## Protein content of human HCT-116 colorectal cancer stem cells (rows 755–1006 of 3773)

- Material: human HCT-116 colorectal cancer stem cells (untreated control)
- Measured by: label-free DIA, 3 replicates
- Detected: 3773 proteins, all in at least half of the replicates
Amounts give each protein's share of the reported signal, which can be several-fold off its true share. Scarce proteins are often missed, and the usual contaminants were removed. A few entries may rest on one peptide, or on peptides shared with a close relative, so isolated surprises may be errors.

| gene | accession | protein | share (%) |
| --- | --- | --- | --- |
| EPCAM | P16422 | Epithelial cell adhesion molecule | 0.019 |
| ACP1 | P24666 | Low molecular weight phosphotyrosine protein phosphatase | 0.019 |
| ERO1A | Q96HE7 | ERO1-like protein alpha | 0.019 |
| ABHD14B | Q96IU4 | Putative protein-lysine deacylase ABHD14B | 0.019 |
| NASP | P49321 | Nuclear autoantigenic sperm protein | 0.019 |
| PPP1CA | P62136 | Serine/threonine-protein phosphatase PP1-alpha catalytic subunit | 0.019 |
| USP3 | Q9Y6I4 | Ubiquitin carboxyl-terminal hydrolase 3 | 0.019 |
| SMARCA4 | P51532 | SWI/SNF-related matrix-associated actin-dependent regulator of chromatin subfamily A member 4 | 0.019 |
| SEPTIN7 | Q16181 | Septin-7 | 0.019 |
| PSMB3 | P49720 | Proteasome subunit beta type-3 | 0.019 |
| PSMD8 | P48556 | 26S proteasome non-ATPase regulatory subunit 8 | 0.019 |
| DNAJC16 | Q9Y2G8 | DnaJ homolog subfamily C member 16 | 0.019 |
| FKBP2 | P26885 | Peptidyl-prolyl cis-trans isomerase FKBP2 | 0.019 |
| GNAI3 | P08754 | Guanine nucleotide-binding protein G(i) subunit alpha-3 | 0.019 |
| ISOC1 | Q96CN7 | Isochorismatase domain-containing protein 1 | 0.019 |
| SUGT1 | Q9Y2Z0 | Protein SGT1 homolog | 0.019 |
| TRAF2 | Q12933 | TNF receptor-associated factor 2 | 0.019 |
| SAFB | Q15424 | Scaffold attachment factor B1 | 0.019 |
| NAXE | Q8NCW5 | NAD(P)H-hydrate epimerase | 0.019 |
| NUCB1 | Q02818 | Nucleobindin-1 | 0.019 |
| CA2 | P00918 | Carbonic anhydrase 2 | 0.019 |
| FLNC | Q14315 | Filamin-C | 0.019 |
| ARPC4 | P59998 | Actin-related protein 2/3 complex subunit 4 | 0.019 |
| TMOD3 | Q9NYL9 | Tropomodulin-3 | 0.019 |
| PSMD12 | O00232 | 26S proteasome non-ATPase regulatory subunit 12 | 0.019 |
| AGPAT5 | Q9NUQ2 | 1-acyl-sn-glycerol-3-phosphate acyltransferase epsilon | 0.019 |
| RALY | Q9UKM9 | RNA-binding protein Raly | 0.019 |
| PAFAH1B3 | Q15102 | Platelet-activating factor acetylhydrolase IB subunit alpha1 | 0.019 |
| GRSF1 | Q12849 | G-rich sequence factor 1 | 0.019 |
| CTTN | Q14247 | Src substrate cortactin | 0.019 |
| ADAR | P55265 | Double-stranded RNA-specific adenosine deaminase | 0.019 |
| SRP68 | Q9UHB9 | Signal recognition particle subunit SRP68 | 0.019 |
| NFKB2 | Q00653 | Nuclear factor NF-kappa-B p100 subunit | 0.019 |
| TSN | Q15631 | Translin | 0.019 |
| DAZAP1 | Q96EP5 | DAZ-associated protein 1 | 0.019 |
| COPA | P53621 | Coatomer subunit alpha | 0.019 |
| SYNGR2 | O43760 | Synaptogyrin-2 | 0.019 |
| KARS1 | Q15046 | Lysine--tRNA ligase | 0.019 |
| CNN3 | Q15417 | Calponin-3 | 0.019 |
| SUMO1 | P63165 | Small ubiquitin-related modifier 1 | 0.019 |
| PSMG1 | O95456 | Proteasome assembly chaperone 1 | 0.019 |
| NARS1 | O43776 | Asparagine--tRNA ligase, cytoplasmic | 0.019 |
| GTF2F1 | P35269 | General transcription factor IIF subunit 1 | 0.018 |
| TPT1 | P13693 | Translationally-controlled tumor protein | 0.018 |
| DPF2 | Q92785 | Zinc finger protein ubi-d4 | 0.018 |
| PKP3 | Q9Y446 | Plakophilin-3 | 0.018 |
| CTNND1 | O60716 | Catenin delta-1 | 0.018 |
| ESD | P10768 | S-formylglutathione hydrolase | 0.018 |
| SRRT | Q9BXP5 | Serrate RNA effector molecule homolog | 0.018 |
| SMARCA5 | O60264 | SWI/SNF-related matrix-associated actin-dependent regulator of chromatin subfamily A member 5 | 0.018 |
| EIF3I | Q13347 | Eukaryotic translation initiation factor 3 subunit I | 0.018 |
| STK39 | Q9UEW8 | STE20/SPS1-related proline-alanine-rich protein kinase | 0.018 |
| MCM2 | P49736 | DNA replication licensing factor MCM2 | 0.018 |
| LETM1 | O95202 | Mitochondrial proton/calcium exchanger protein | 0.018 |
| PLP2 | Q04941 | Proteolipid protein 2 | 0.018 |
| NUP93 | Q8N1F7 | Nuclear pore complex protein Nup93 | 0.018 |
| EFHD2 | Q96C19 | EF-hand domain-containing protein D2 | 0.018 |
| AIP | O00170 | AH receptor-interacting protein | 0.018 |
| ACTR1A | P61163 | Alpha-centractin | 0.018 |
| NOL11 | Q9H8H0 | Nucleolar protein 11 | 0.018 |
| CAST | P20810 | Calpastatin | 0.018 |
| SEPTIN11 | Q9NVA2 | Septin-11 | 0.018 |
| KPNA2 | P52292 | Importin subunit alpha-1 | 0.018 |
| ESYT1 | Q9BSJ8 | Extended synaptotagmin-1 | 0.018 |
| COX6C | P09669 | Cytochrome c oxidase subunit 6C | 0.018 |
| ZNF207 | O43670 | BUB3-interacting and GLEBS motif-containing protein ZNF207 | 0.018 |
| RRBP1 | Q9P2E9 | Ribosome-binding protein 1 | 0.018 |
| PLOD1 | Q02809 | Procollagen-lysine,2-oxoglutarate 5-dioxygenase 1 | 0.018 |
| EIF3M | Q7L2H7 | Eukaryotic translation initiation factor 3 subunit M | 0.018 |
| GLO1 | Q04760 | Lactoylglutathione lyase | 0.018 |
| CCDC124 | Q96CT7 | Coiled-coil domain-containing protein 124 | 0.018 |
| FARSB | Q9NSD9 | Phenylalanine--tRNA ligase beta subunit | 0.018 |
| DDX17 | Q92841 | Probable ATP-dependent RNA helicase DDX17 | 0.018 |
| PPP2R1A | P30153 | Serine/threonine-protein phosphatase 2A 65 kDa regulatory subunit A alpha isoform | 0.018 |
| STMN2 | Q93045 | Stathmin-2 | 0.018 |
| PSMC6 | P62333 | 26S proteasome regulatory subunit 10B | 0.018 |
| STON2 | Q8WXE9 | Stonin-2 | 0.018 |
| PAPSS1 | O43252 | Bifunctional 3'-phosphoadenosine 5'-phosphosulfate synthase 1 | 0.017 |
| NDUFC2 | O95298 | NADH dehydrogenase [ubiquinone] 1 subunit C2 | 0.017 |
| GSS | P48637 | Glutathione synthetase | 0.017 |
| ARPC3 | O15145 | Actin-related protein 2/3 complex subunit 3 | 0.017 |
| EIF4G2 | P78344 | Eukaryotic translation initiation factor 4 gamma 2 | 0.017 |
| HNRNPH3 | P31942 | Heterogeneous nuclear ribonucleoprotein H3 | 0.017 |
| AP3B1 | O00203 | AP-3 complex subunit beta-1 | 0.017 |
| PRPF8 | Q6P2Q9 | Pre-mRNA-processing-splicing factor 8 | 0.017 |
| SSB | P05455 | Lupus La protein | 0.017 |
| MAVS | Q7Z434 | Mitochondrial antiviral-signaling protein | 0.017 |
| SOD2 | P04179 | Superoxide dismutase [Mn], mitochondrial | 0.017 |
| HNRNPUL2 | Q1KMD3 | Heterogeneous nuclear ribonucleoprotein U-like protein 2 | 0.017 |
| EHD4 | Q9H223 | EH domain-containing protein 4 | 0.017 |
| DLG1 | Q12959 | Disks large homolog 1 | 0.017 |
| RAB21 | Q9UL25 | Ras-related protein Rab-21 | 0.017 |
| USO1 | O60763 | General vesicular transport factor p115 | 0.017 |
| DSP | P15924 | Desmoplakin | 0.017 |
| PGRMC1 | O00264 | Membrane-associated progesterone receptor component 1 | 0.017 |
| EEF1E1 | O43324 | Eukaryotic translation elongation factor 1 epsilon-1 | 0.017 |
| IMPA1 | P29218 | Inositol monophosphatase 1 | 0.017 |
| NUP205 | Q92621 | Nuclear pore complex protein Nup205 | 0.017 |
| IGF2BP2 | Q9Y6M1 | Insulin-like growth factor 2 mRNA-binding protein 2 | 0.017 |
| CARS1 | P49589 | Cysteine--tRNA ligase, cytoplasmic | 0.017 |
| LASP1 | Q14847 | LIM and SH3 domain protein 1 | 0.017 |
| F11R | Q9Y624 | Junctional adhesion molecule A | 0.017 |
| ATP5PB | P24539 | ATP synthase peripheral stalk subunit b, mitochondrial | 0.017 |
| DBI | P07108 | Acyl-CoA-binding protein | 0.017 |
| ITGA6 | P23229 | Integrin alpha-6 | 0.017 |
| HADHA | P40939 | Trifunctional enzyme subunit alpha, mitochondrial | 0.017 |
| MANF | P55145 | Mesencephalic astrocyte-derived neurotrophic factor | 0.017 |
| SNRPF | P62306 | Small nuclear ribonucleoprotein F | 0.017 |
| ATP1B1 | P05026 | Sodium/potassium-transporting ATPase subunit beta-1 | 0.017 |
| MRRF | Q96E11 | Ribosome-recycling factor, mitochondrial | 0.017 |
| TBCA | O75347 | Tubulin-specific chaperone A | 0.017 |
| ALDH1A3 | P47895 | Retinaldehyde dehydrogenase 3 | 0.017 |
| HDGF | P51858 | Hepatoma-derived growth factor | 0.017 |
| YES1 | P07947 | Tyrosine-protein kinase Yes | 0.017 |
| SUPT4H1 | P63272 | Transcription elongation factor SPT4 | 0.017 |
| HLA-A | P04439 | HLA class I histocompatibility antigen, A alpha chain | 0.017 |
| PGLS | O95336 | 6-phosphogluconolactonase | 0.017 |
| GSDMD | P57764 | Gasdermin-D | 0.017 |
| AK4 | P27144 | Adenylate kinase 4, mitochondrial | 0.017 |
| TRIM72 | Q6ZMU5 | Tripartite motif-containing protein 72 | 0.016 |
| SF3A2 | Q15428 | Splicing factor 3A subunit 2 | 0.016 |
| UQCRFS1 | P47985 | Cytochrome b-c1 complex subunit Rieske, mitochondrial | 0.016 |
| MARS1 | P56192 | Methionine--tRNA ligase, cytoplasmic | 0.016 |
| ITGB4 | P16144 | Integrin beta-4 | 0.016 |
| ITPA | Q9BY32 | Inosine triphosphate pyrophosphatase | 0.016 |
| NOP2 | P46087 | 28S rRNA (cytosine(4447)-C(5))-methyltransferase | 0.016 |
| PSMD14 | O00487 | 26S proteasome non-ATPase regulatory subunit 14 | 0.016 |
| TAX1BP3 | O14907 | Tax1-binding protein 3 | 0.016 |
| ATP5F1D | P30049 | ATP synthase F(1) complex subunit delta, mitochondrial | 0.016 |
| PCBD1 | P61457 | Pterin-4-alpha-carbinolamine dehydratase | 0.016 |
| ITPRID2 | P28290 | Protein ITPRID2 | 0.016 |
| HINT1 | P49773 | Adenosine 5'-monophosphoramidase HINT1 | 0.016 |
| PSME2 | Q9UL46 | Proteasome activator complex subunit 2 | 0.016 |
| KPNA6 | O60684 | Importin subunit alpha-7 | 0.016 |
| DDX47 | Q9H0S4 | Probable ATP-dependent RNA helicase DDX47 | 0.016 |
| JPT2 | Q9H910 | Jupiter microtubule associated homolog 2 | 0.016 |
| GYG1 | P46976 | Glycogenin-1 | 0.016 |
| ZFR | Q96KR1 | Zinc finger RNA-binding protein | 0.016 |
| AIFM1 | O95831 | Apoptosis-inducing factor 1, mitochondrial | 0.016 |
| MRPL38 | Q96DV4 | Large ribosomal subunit protein mL38 | 0.016 |
| CCN1 | O00622 | CCN family member 1 | 0.016 |
| TXNL1 | O43396 | Thioredoxin-like protein 1 | 0.016 |
| METAP1 | P53582 | Methionine aminopeptidase 1 | 0.016 |
| CTSB | P07858 | Cathepsin B | 0.016 |
| MCM7 | P33993 | DNA replication licensing factor MCM7 | 0.016 |
| ACTL6A | O96019 | Actin-like protein 6A | 0.016 |
| CAPN2 | P17655 | Calpain-2 catalytic subunit | 0.016 |
| WDR26 | Q9H7D7 | WD repeat-containing protein 26 | 0.016 |
| CHMP4B | Q9H444 | Charged multivesicular body protein 4b | 0.016 |
| GPD2 | P43304 | Glycerol-3-phosphate dehydrogenase, mitochondrial | 0.016 |
| GSTK1 | Q9Y2Q3 | Glutathione S-transferase kappa 1 | 0.016 |
| SMARCE1 | Q969G3 | SWI/SNF-related matrix-associated actin-dependent regulator of chromatin subfamily E member 1 | 0.016 |
| OAS3 | Q9Y6K5 | 2'-5'-oligoadenylate synthase 3 | 0.016 |
| STX7 | O15400 | Syntaxin-7 | 0.016 |
| CNP | P09543 | 2',3'-cyclic-nucleotide 3'-phosphodiesterase | 0.016 |
| ECI1 | P42126 | Enoyl-CoA delta isomerase 1, mitochondrial | 0.016 |
| TRIM25 | Q14258 | E3 ubiquitin/ISG15 ligase TRIM25 | 0.016 |
| RRP12 | Q5JTH9 | RRP12-like protein | 0.016 |
| IL18 | Q14116 | Interleukin-18 | 0.016 |
| TES | Q9UGI8 | Testin | 0.016 |
| SF3B6 | Q9Y3B4 | Splicing factor 3B subunit 6 | 0.016 |
| EXOSC4 | Q9NPD3 | Exosome complex component RRP41 | 0.016 |
| STRAP | Q9Y3F4 | Serine-threonine kinase receptor-associated protein | 0.016 |
| PWP2 | Q15269 | Periodic tryptophan protein 2 homolog | 0.016 |
| PCMT1 | P22061 | Protein-L-isoaspartate(D-aspartate) O-methyltransferase | 0.016 |
| GFUS | Q13630 | GDP-L-fucose synthase | 0.016 |
| AKR7A2 | O43488 | Aflatoxin B1 aldehyde reductase member 2 | 0.016 |
| CAPRIN1 | Q14444 | Caprin-1 | 0.016 |
| RRP1 | P56182 | Ribosomal RNA processing protein 1 homolog A | 0.016 |
| RBM10 | P98175 | RNA-binding protein 10 | 0.016 |
| CTPS1 | P17812 | CTP synthase 1 | 0.016 |
| ADISSP | Q9GZN8 | Adipose-secreted signaling protein | 0.016 |
| MAT2A | P31153 | S-adenosylmethionine synthase isoform type-2 | 0.015 |
| RBBP7 | Q16576 | Histone-binding protein RBBP7 | 0.015 |
| AP1B1 | Q10567 | AP-1 complex subunit beta-1 | 0.015 |
| SRSF11 | Q05519 | Serine/arginine-rich splicing factor 11 | 0.015 |
| VTA1 | Q9NP79 | Vacuolar protein sorting-associated protein VTA1 homolog | 0.015 |
| RPL22L1 | Q6P5R6 | Ribosomal protein eL22-like | 0.015 |
| TMED9 | Q9BVK6 | Transmembrane emp24 domain-containing protein 9 | 0.015 |
| HK1 | P19367 | Hexokinase-1 | 0.015 |
| RANGAP1 | P46060 | Ran GTPase-activating protein 1 | 0.015 |
| DDX1 | Q92499 | ATP-dependent RNA helicase DDX1 | 0.015 |
| MOV10 | Q9HCE1 | Helicase MOV-10 | 0.015 |
| MAL2 | Q969L2 | Protein MAL2 | 0.015 |
| TARDBP | Q13148 | TAR DNA-binding protein 43 | 0.015 |
| CHTF18 | Q8WVB6 | Chromosome transmission fidelity protein 18 homolog | 0.015 |
| MYG1 | Q9HB07 | MYG1 exonuclease | 0.015 |
| TIA1 | P31483 | Cytotoxic granule associated RNA binding protein TIA1 | 0.015 |
| EMC1 | Q8N766 | ER membrane protein complex subunit 1 | 0.015 |
| BOLA2 | Q9H3K6 | BolA-like protein 2 | 0.015 |
| AKR1E2 | Q96JD6 | 1,5-anhydro-D-fructose reductase | 0.015 |
| ARPC1B | O15143 | Actin-related protein 2/3 complex subunit 1B | 0.015 |
| USP7 | Q93009 | Ubiquitin carboxyl-terminal hydrolase 7 | 0.015 |
| PDLIM5 | Q96HC4 | PDZ and LIM domain protein 5 | 0.015 |
| TIMELESS | Q9UNS1 | Protein timeless homolog | 0.015 |
| WDR12 | Q9GZL7 | Ribosome biogenesis protein WDR12 | 0.015 |
| SIPA1 | Q96FS4 | Signal-induced proliferation-associated protein 1 | 0.015 |
| ETHE1 | O95571 | Persulfide dioxygenase ETHE1, mitochondrial | 0.015 |
| XPO1 | O14980 | Exportin-1 | 0.015 |
| CNBP | P62633 | CCHC-type zinc finger nucleic acid binding protein | 0.015 |
| CLUH | O75153 | Clustered mitochondria protein homolog | 0.015 |
| ANP32E | Q9BTT0 | Acidic leucine-rich nuclear phosphoprotein 32 family member E | 0.015 |
| PDCD10 | Q9BUL8 | Programmed cell death protein 10 | 0.015 |
| ATAD3A | Q9NVI7 | ATPase family AAA domain-containing protein 3A | 0.015 |
| MLEC | Q14165 | Malectin | 0.015 |
| RDX | P35241 | Radixin | 0.015 |
| SLC3A2 | P08195 | Amino acid transporter heavy chain SLC3A2 | 0.015 |
| RAB2A | P61019 | Ras-related protein Rab-2A | 0.015 |
| GNPDA1 | P46926 | Glucosamine-6-phosphate deaminase 1 | 0.015 |
| ECHS1 | P30084 | Enoyl-CoA hydratase, mitochondrial | 0.015 |
| ATP6V1A | P38606 | V-type proton ATPase catalytic subunit A | 0.015 |
| TTLL12 | Q14166 | Tubulin--tyrosine ligase-like protein 12 | 0.015 |
| NHERF1 | O14745 | Na(+)/H(+) exchange regulatory cofactor NHE-RF1 | 0.015 |
| PNN | Q9H307 | Pinin | 0.015 |
| CDCP1 | Q9H5V8 | CUB domain-containing protein 1 | 0.015 |
| MAGOH | P61326 | Protein mago nashi homolog | 0.015 |
| CAPG | P40121 | Macrophage-capping protein | 0.015 |
| DNPEP | Q9ULA0 | Aspartyl aminopeptidase | 0.015 |
| IGF2BP3 | O00425 | Insulin-like growth factor 2 mRNA-binding protein 3 | 0.015 |
| SF1 | Q15637 | Splicing factor 1 | 0.015 |
| RNPEP | Q9H4A4 | Aminopeptidase B | 0.015 |
| PPA2 | Q9H2U2 | Inorganic pyrophosphatase 2, mitochondrial | 0.015 |
| TRPM4 | Q8TD43 | Transient receptor potential cation channel subfamily M member 4 | 0.015 |
| SMS | P52788 | Spermine synthase | 0.015 |
| PPM1G | O15355 | Protein phosphatase 1G | 0.015 |
| PSMD5 | Q16401 | 26S proteasome non-ATPase regulatory subunit 5 | 0.015 |
| MAPRE1 | Q15691 | Microtubule-associated protein RP/EB family member 1 | 0.015 |
| SNX5 | Q9Y5X3 | Sorting nexin-5 | 0.015 |
| ACAD11 | Q709F0 | Acyl-CoA dehydrogenase family member 11 | 0.014 |
| COPZ1 | P61923 | Coatomer subunit zeta-1 | 0.014 |
| UBE2E1 | P51965 | Ubiquitin-conjugating enzyme E2 E1 | 0.014 |
| GALE | Q14376 | UDP-glucose 4-epimerase | 0.014 |
| IPO7 | O95373 | Importin-7 | 0.014 |
| NIBAN2 | Q96TA1 | Protein Niban 2 | 0.014 |
| SHTN1 | A0MZ66 | Shootin-1 | 0.014 |
| CSNK2B | P67870 | Casein kinase II subunit beta | 0.014 |
| PSIP1 | O75475 | PC4 and SFRS1-interacting protein | 0.014 |
| PABPC4 | Q13310 | Polyadenylate-binding protein 4 | 0.014 |
| GLUD1 | P00367 | Glutamate dehydrogenase 1, mitochondrial | 0.014 |
| U2SURP | O15042 | U2 snRNP-associated SURP motif-containing protein | 0.014 |
| TKFC | Q3LXA3 | Triokinase/FMN cyclase | 0.014 |
| ZC3HAV1 | Q7Z2W4 | Zinc finger CCCH-type antiviral protein 1 | 0.014 |
| RPA2 | P15927 | Replication protein A 32 kDa subunit | 0.014 |
| VKORC1 | Q9BQB6 | Vitamin K epoxide reductase complex subunit 1 | 0.014 |
| CAV1 | Q03135 | Caveolin-1 | 0.014 |
| GLRX3 | O76003 | Glutaredoxin-3 | 0.014 |
| NIPSNAP1 | Q9BPW8 | Protein NipSnap homolog 1 | 0.014 |
| DDX19A | Q9NUU7 | ATP-dependent RNA helicase DDX19A | 0.014 |
| ACOT13 | Q9NPJ3 | Acyl-coenzyme A thioesterase 13 | 0.014 |
| TYMP | P19971 | Thymidine phosphorylase | 0.014 |
| ARL6IP5 | O75915 | PRA1 family protein 3 | 0.014 |
| PSAP | P07602 | Prosaposin | 0.014 |